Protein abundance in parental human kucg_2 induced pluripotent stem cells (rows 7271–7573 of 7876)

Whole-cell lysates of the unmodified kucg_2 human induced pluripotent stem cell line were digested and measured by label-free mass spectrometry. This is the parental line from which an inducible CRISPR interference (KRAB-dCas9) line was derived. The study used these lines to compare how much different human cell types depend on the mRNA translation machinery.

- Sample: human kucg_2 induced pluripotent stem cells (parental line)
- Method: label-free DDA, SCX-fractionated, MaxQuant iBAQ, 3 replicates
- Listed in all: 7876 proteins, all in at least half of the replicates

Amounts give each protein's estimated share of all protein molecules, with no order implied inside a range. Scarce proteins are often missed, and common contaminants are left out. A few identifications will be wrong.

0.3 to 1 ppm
- ABHD6 – Monoacylglycerol lipase ABHD6
- ADAM15 – Disintegrin and metalloproteinase domain-containing protein 15
- ADAMTS16 – A disintegrin and metalloproteinase with thrombospondin motifs 16
- ADCY2 – Adenylate cyclase type 2
- AEBP1 – Adipocyte enhancer-binding protein 1
- AFF4 – AF4/FMR2 family member 4
- ALDH1L2 – Mitochondrial 10-formyltetrahydrofolate dehydrogenase
- ALG9 – Alpha-1,2-mannosyltransferase ALG9
- AMACR – Alpha-methylacyl-CoA racemase
- AMOTL2 – Angiomotin-like protein 2
- AP4B1 – AP-4 complex subunit beta-1
- APLF – Aprataxin and PNK-like factor
- APPBP2 – Amyloid protein-binding protein 2
- APPL2 – DCC-interacting protein 13-beta
- ARHGAP21 – Rho GTPase-activating protein 21
- ARHGAP28 – Rho GTPase-activating protein 28
- ARHGAP4 – Rho GTPase-activating protein 4
- ARHGEF11 – Rho guanine nucleotide exchange factor 11
- ARHGEF26 – Rho guanine nucleotide exchange factor 26
- ARHGEF9 – Rho guanine nucleotide exchange factor 9
- ARL13B – ADP-ribosylation factor-like protein 13B
- ASAP2 – Arf-GAP with SH3 domain, ANK repeat and PH domain-containing protein 2
- ASB6 – Ankyrin repeat and SOCS box protein 6
- ASXL2 – Putative Polycomb group protein ASXL2
- ATF6 – Cyclic AMP-dependent transcription factor ATF-6 alpha
- ATG2A – Autophagy-related protein 2 homolog A
- ATN1 – Atrophin-1
- ATP13A2 – Polyamine-transporting ATPase 13A2
- ATP13A3 – Polyamine-transporting ATPase 13A3
- ATR – Serine/threonine-protein kinase ATR
- ATXN1L – Ataxin-1-like
- AXIN1 – Axin-1
- BAP1 – Ubiquitin carboxyl-terminal hydrolase BAP1
- BAZ2B – Bromodomain adjacent to zinc finger domain protein 2B
- BBS1 – BBSome complex member BBS1
- BCAS3 – BCAS3 microtubule associated cell migration factor
- BCL9 – B-cell CLL/lymphoma 9 protein
- BMP2K – BMP-2-inducible protein kinase
- BORCS8 – BLOC-1-related complex subunit 8
- BRWD3 – Bromodomain and WD repeat-containing protein 3
- C9orf72 – Guanine nucleotide exchange factor C9orf72
- CA11 – Carbonic anhydrase-related protein 11
- CAMK1D – Calcium/calmodulin-dependent protein kinase type 1D
- CAMKK2 – Calcium/calmodulin-dependent protein kinase kinase 2
- CAPN15 – Calpain-15
- CBFA2T2 – Protein CBFA2T2
- CBLB – E3 ubiquitin-protein ligase CBL-B
- CCDC61 – Centrosomal protein CCDC61
- CCM2 – Cerebral cavernous malformations 2 protein
- CDC42BPG – Serine/threonine-protein kinase MRCK gamma
- CENPB – Major centromere autoantigen B
- CHST7 – Carbohydrate sulfotransferase 7
- CLSPN – Claspin
- CLSTN1 – Calsyntenin-1
- CLUAP1 – Clusterin-associated protein 1
- COCH – Cochlin
- CPE – Carboxypeptidase E
- CPEB4 – Cytoplasmic polyadenylation element-binding protein 4
- CPXM1 – Probable carboxypeptidase X1
- CRYBG1 – Beta/gamma crystallin domain-containing protein 1
- CYB5R4 – Cytochrome b5 reductase 4
- CYLD – Ubiquitin carboxyl-terminal hydrolase CYLD
- D2HGDH – D-2-hydroxyglutarate dehydrogenase, mitochondrial
- DAAM1 – Disheveled-associated activator of morphogenesis 1
- DCAF6 – DDB1- and CUL4-associated factor 6
- DCBLD2 – Discoidin, CUB and LCCL domain-containing protein 2
- DDHD1 – Phospholipase DDHD1
- DDHD2 – Triacylglycerol hydrolase DDHD2
- DENND4C – DENN domain-containing protein 4C
- DIP2A – Disco-interacting protein 2 homolog A
- DMD – Dystrophin
- DNM1 – Dynamin-1
- DNMBP – Dynamin-binding protein
- DOCK10 – Dedicator of cytokinesis protein 10
- DOCK11 – Dedicator of cytokinesis protein 11
- DOCK5 – Dedicator of cytokinesis protein 5
- DONSON – Protein downstream neighbor of Son
- DYNC2I1 – Cytoplasmic dynein 2 intermediate chain 1
- DYSF – Dysferlin
- EEIG2 – EEIG family member 2
- EFCAB14 – EF-hand calcium-binding domain-containing protein 14
- EID2 – EP300-interacting inhibitor of differentiation 2
- EMB – Embigin
- ENPP4 – Bis(5'-adenosyl)-triphosphatase ENPP4
- ENTR1 – Endosome-associated-trafficking regulator 1
- ERCC5 – DNA excision repair protein ERCC-5
- ERCC8 – DNA excision repair protein ERCC-8
- ERO1B – ERO1-like protein beta
- ESPL1 – Separin
- EXOC6 – Exocyst complex component 6
- FAM193A – Protein FAM193A
- FAM83G – Protein FAM83G
- FANCC – Fanconi anemia group C protein
- FARP2 – FERM, ARHGEF and pleckstrin domain-containing protein 2
- FBN3 – Fibrillin-3
- FBRSL1 – Fibrosin-1-like protein
- FBXL20 – F-box/LRR-repeat protein 20
- FBXL3 – F-box/LRR-repeat protein 3
- FBXO11 – F-box only protein 11
- FBXO46 – F-box only protein 46
- FBXO9 – F-box only protein 9
- FBXW2 – F-box/WD repeat-containing protein 2
- FEM1B – Protein fem-1 homolog B
- FER – Tyrosine-protein kinase Fer
- FGD1 – FYVE, RhoGEF and PH domain-containing protein 1
- FHDC1 – FH2 domain-containing protein 1
- FREM2 – FRAS1-related extracellular matrix protein 2
- GAB1 – GRB2-associated-binding protein 1
- GOLGA1 – Golgin subfamily A member 1
- GPATCH1 – G patch domain-containing protein 1
- GPR180 – Integral membrane protein GPR180
- GRID2 – Glutamate receptor ionotropic, delta-2
- GSE1 – Genetic suppressor element 1
- GZF1 – GDNF-inducible zinc finger protein 1
- HDAC5 – Histone deacetylase 5
- HECW2 – E3 ubiquitin-protein ligase HECW2
- HERPUD2 – Homocysteine-responsive endoplasmic reticulum-resident ubiquitin-like domain member 2 protein
- HOMER2 – Homer protein homolog 2
- HPS5 – BLOC-2 complex member HPS5
- HPSE – Heparanase
- HSD17B8 – (3R)-3-hydroxyacyl-CoA dehydrogenase
- HSPA12A – Heat shock 70 kDa protein 12A
- HTRA1 – Serine protease HTRA1
- IFT56 – Intraflagellar transport protein 56
- IFT70B/IFT70A – Intraflagellar transport protein 70B
- IGSF3 – Immunoglobulin superfamily member 3
- IL17RA – Interleukin-17 receptor A
- INPP1 – Inositol polyphosphate 1-phosphatase
- IQSEC1 – IQ motif and SEC7 domain-containing protein 1
- IRAK1 – Interleukin-1 receptor-associated kinase 1
- IRS1 – Insulin receptor substrate 1
- ITGA2 – Integrin alpha-2
- ITGA3 – Integrin alpha-3
- ITPR1 – Inositol 1,4,5-trisphosphate-gated calcium channel ITPR1
- KANK1 – KN motif and ankyrin repeat domain-containing protein 1
- KAT14 – Cysteine-rich protein 2-binding protein
- KBTBD2 – Kelch repeat and BTB domain-containing protein 2
- KDR – Vascular endothelial growth factor receptor 2
- KIF21B – Kinesin-like protein KIF21B
- KLHL8 – Kelch-like protein 8
- KMT2A – Histone-lysine N-methyltransferase 2A
- LARGE1 – Xylosyl- and glucuronyltransferase LARGE1
- LGR4 – Leucine-rich repeat-containing G-protein coupled receptor 4
- LINGO1 – Leucine-rich repeat and immunoglobulin-like domain-containing nogo receptor-interacting protein 1
- LOXL2 – Lysyl oxidase homolog 2
- LPCAT2 – Lysophosphatidylcholine acyltransferase 2
- LRCH1 – Leucine-rich repeat and calponin homology domain-containing protein 1
- LRIG2 – Leucine-rich repeats and immunoglobulin-like domains protein 2
- LRP2 – Low-density lipoprotein receptor-related protein 2
- LZTR1 – Leucine-zipper-like transcriptional regulator 1
- MACO1 – Macoilin
- MAN1C1 – Mannosyl-oligosaccharide 1,2-alpha-mannosidase IC
- MANEA – Glycoprotein endo-alpha-1,2-mannosidase
- MAP3K3 – Mitogen-activated protein kinase kinase kinase 3
- MAP3K5 – Mitogen-activated protein kinase kinase kinase 5
- MAP4K2 – Mitogen-activated protein kinase kinase kinase kinase 2
- MAST2 – Microtubule-associated serine/threonine-protein kinase 2
- MCM10 – Protein MCM10 homolog
- MIPOL1 – Mirror-image polydactyly gene 1 protein
- MKNK1 – MAP kinase-interacting serine/threonine-protein kinase 1
- MSL3 – MSL complex subunit 3
- MTHFR – Methylenetetrahydrofolate reductase (NADPH)
- MYCBP2 – E3 ubiquitin-protein ligase MYCBP2
- MYO10 – Unconventional myosin-X
- NAV2 – Neuron navigator 2
- NCOA6 – Nuclear receptor coactivator 6
- NDUFAF5 – Arginine-hydroxylase NDUFAF5, mitochondrial
- NEK4 – Serine/threonine-protein kinase Nek4
- NELL2 – Protein kinase C-binding protein NELL2
- NEO1 – Neogenin
- NEU3 – Sialidase-3
- NEURL4 – Neuralized-like protein 4
- NFAT5 – Nuclear factor of activated T-cells 5
- NLRX1 – NLR family member X1
- NOTCH1 – Neurogenic locus notch homolog protein 1
- NSD3 – Histone-lysine N-methyltransferase NSD3
- NSUN3 – tRNA (cytosine(34)-C(5))-methyltransferase, mitochondrial
- NYNRIN – Protein NYNRIN
- OTUD3 – OTU domain-containing protein 3
- OTUD5 – OTU domain-containing protein 5
- OXR1 – Oxidation resistance protein 1
- OXSM – 3-oxoacyl-[acyl-carrier-protein] synthase, mitochondrial
- PDZD8 – PDZ domain-containing protein 8
- PEX10 – Peroxisome biogenesis factor 10
- PFKFB4 – 6-phosphofructo-2-kinase/fructose-2,6-bisphosphatase 4
- PHLPP2 – PH domain leucine-rich repeat-containing protein phosphatase 2
- PIEZO1 – Piezo-type mechanosensitive ion channel component 1
- PIGN – GPI ethanolamine phosphate transferase 1
- PIK3R1 – Phosphatidylinositol 3-kinase regulatory subunit alpha
- PIK3R2 – Phosphatidylinositol 3-kinase regulatory subunit beta
- PLEKHA8 – Pleckstrin homology domain-containing family A member 8
- PLEKHG2 – Pleckstrin homology domain-containing family G member 2
- POLI – DNA polymerase iota
- POMGNT1 – Protein O-linked-mannose beta-1,2-N-acetylglucosaminyltransferase 1
- POMGNT2 – Protein O-linked-mannose beta-1,4-N-acetylglucosaminyltransferase 2
- POMT2 – Protein O-mannosyl-transferase 2
- POT1 – Protection of telomeres protein 1
- POU3F2 – POU domain, class 3, transcription factor 2
- PPFIA3 – Liprin-alpha-3
- PPP1R13B – Apoptosis-stimulating of p53 protein 1
- PRKD3 – Serine/threonine-protein kinase D3
- PTGR3 – Prostaglandin reductase 3
- PTS – 6-pyruvoyl tetrahydrobiopterin synthase
- PXMP2 – Peroxisomal membrane protein 2
- RABEP2 – Rab GTPase-binding effector protein 2
- RAPGEF1 – Rap guanine nucleotide exchange factor 1
- RASA2 – Ras GTPase-activating protein 2
- RASA3 – Ras GTPase-activating protein 3
- RC3H2 – Roquin-2
- RFX7 – DNA-binding protein RFX7
- RNASEL – 2-5A-dependent ribonuclease
- RNF139 – E3 ubiquitin-protein ligase RNF139
- RNF168 – E3 ubiquitin-protein ligase RNF168
- RNF169 – E3 ubiquitin-protein ligase RNF169
- ROR2 – Tyrosine-protein kinase transmembrane receptor ROR2
- RRN3 – RNA polymerase I-specific transcription initiation factor RRN3
- RUSC1 – AP-4 complex accessory subunit RUSC1
- SARM1 – NAD(+) hydrolase SARM1
- SASS6 – Spindle assembly abnormal protein 6 homolog
- SBF2 – Myotubularin-related protein 13
- SCLT1 – Sodium channel and clathrin linker 1
- SCYL3 – Protein-associating with the carboxyl-terminal domain of ezrin
- SECISBP2 – Selenocysteine insertion sequence-binding protein 2
- SENP6 – Sentrin-specific protease 6
- SERINC3 – Serine incorporator 3
- SESN2 – Sestrin-2
- SESN3 – Sestrin-3
- SGK3 – Serine/threonine-protein kinase Sgk3
- SGO1 – Shugoshin 1
- SGO2 – Shugoshin 2
- SHANK2 – SH3 and multiple ankyrin repeat domains protein 2
- SLC9A6 – Sodium/hydrogen exchanger 6
- SLX4 – Structure-specific endonuclease subunit SLX4
- SMAD3 – Mothers against decapentaplegic homolog 3
- SMARCA2 – SWI/SNF-related matrix-associated actin-dependent regulator of chromatin subfamily A member 2
- SMO – Protein smoothened
- SNAPC3 – snRNA-activating protein complex subunit 3
- SNRNP48 – U11/U12 small nuclear ribonucleoprotein 48 kDa protein
- SNX30 – Sorting nexin-30
- SOX13 – Transcription factor SOX-13
- STON2 – Stonin-2
- STOX2 – Storkhead-box protein 2
- SUSD5 – Sushi domain-containing protein 5
- SVIL – Supervillin
- SYK – Tyrosine-protein kinase SYK
- SYNJ2 – Synaptojanin-2
- TAF1 – Transcription initiation factor TFIID subunit 1
- TBC1D25 – TBC1 domain family member 25
- TBC1D8B – TBC1 domain family member 8B
- TEDC2 – Tubulin epsilon and delta complex protein 2
- THAP9 – DNA transposase THAP9
- TMCC1 – Transmembrane and coiled-coil domains protein 1
- TMEM181 – Transmembrane protein 181
- TMEM184B – Transmembrane protein 184B
- TNIP2 – TNFAIP3-interacting protein 2
- TNRC6C – Trinucleotide repeat-containing gene 6C protein
- TRIM36 – E3 ubiquitin-protein ligase TRIM36
- TRIM37 – E3 ubiquitin-protein ligase TRIM37
- TRIM41 – E3 ubiquitin-protein ligase TRIM41
- TRIM6 – Tripartite motif-containing protein 6
- TSTD2 – Thiosulfate sulfurtransferase/rhodanese-like domain-containing protein 2
- TTN – Titin
- TUB – Tubby protein homolog
- TUBGCP6 – Gamma-tubulin complex component 6
- TXNDC11 – Thioredoxin domain-containing protein 11
- UBN2 – Ubinuclein-2
- ULK1 – Serine/threonine-protein kinase ULK1
- USP37 – Ubiquitin carboxyl-terminal hydrolase 37
- USP42 – Ubiquitin carboxyl-terminal hydrolase 42
- USP54 – Ubiquitin carboxyl-terminal hydrolase 54
- USP6NL – USP6 N-terminal-like protein
- USP9Y – Ubiquitin carboxyl-terminal hydrolase 9Y
- VSIG10 – V-set and immunoglobulin domain-containing protein 10
- WDFY3 – WD repeat and FYVE domain-containing protein 3
- WDR47 – WD repeat-containing protein 47
- WHR1 – Winged helix repair factor 1
- WWOX – WW domain-containing oxidoreductase
- XYLB – Xylulose kinase
- ZBTB24 – Zinc finger and BTB domain-containing protein 24
- ZBTB39 – Zinc finger and BTB domain-containing protein 39
- ZBTB40 – Zinc finger and BTB domain-containing protein 40
- ZDHHC5 – Palmitoyltransferase ZDHHC5
- ZFP14 – Zinc finger protein 14 homolog
- ZFP37 – Zinc finger protein 37 homolog
- ZFYVE9 – Zinc finger FYVE domain-containing protein 9
- ZMAT5 – Zinc finger matrin-type protein 5
- ZMIZ1 – Zinc finger MIZ domain-containing protein 1
- ZNF226 – Zinc finger protein 226
- ZNF267 – Zinc finger protein 267
- ZNF317 – Zinc finger protein 317
- ZNF358 – Zinc finger protein 358
- ZNF578 – Zinc finger protein 578
- ZNF580 – Zinc finger protein 580
- ZNF608 – Zinc finger protein 608
- ZNF614 – Zinc finger protein 614
- ZNF616 – Zinc finger protein 616
- ZNF791 – Zinc finger protein 791
- ZNF91/ZNF726 – Zinc finger protein 91
- ZRANB3 – DNA annealing helicase and endonuclease ZRANB3
- ZSCAN12 – Zinc finger and SCAN domain-containing protein 12
- ZSCAN2 – Zinc finger and SCAN domain-containing protein 2
- ZSWIM8 – Zinc finger SWIM domain-containing protein 8
- ZZEF1 – Zinc finger ZZ-type and EF-hand domain-containing protein 1